== ydhV (Uncharacterized oxidoreductase YdhV) in Escherichia coli ==

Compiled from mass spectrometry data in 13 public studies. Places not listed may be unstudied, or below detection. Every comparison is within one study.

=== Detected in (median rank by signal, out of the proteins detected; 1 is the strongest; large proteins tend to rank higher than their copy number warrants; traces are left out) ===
cultured cells; no. 1300 of 2200 (11 studies, middle half 1100 to 1400)
biofilm; no. 1600 of 2400 (1 study)

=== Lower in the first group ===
uropathogenic Escherichia coli CFT073 cells grown in MOPS glucose minimal medium | aerobic vs anaerobic growth, wild type | 7.3-fold (n=3)
Escherichia coli ATCC 25922 grown to early stationary phase in Mueller-Hinton broth | nitroxoline-resistant mutant M1 vs wild type | 1.5-fold (n=4)
Escherichia coli BW25113 cells grown in Mueller Hinton broth, stationary phase | tolC ybjP double deletion vs wild type, stationary phase | 2.3-fold (n=3)